**Nuclear transport factor 2 (ntf2), Neurospora crassa [P87102]**

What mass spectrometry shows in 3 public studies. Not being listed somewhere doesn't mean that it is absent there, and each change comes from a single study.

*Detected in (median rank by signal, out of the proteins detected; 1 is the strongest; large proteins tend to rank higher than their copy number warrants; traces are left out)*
- cultured cells  rank 1100 of 3200 (2 studies, 320 to 1900)
- mycelium  rank 1300 of 3600 (1 study)
- conidia  rank 1800 of 3600 (1 study)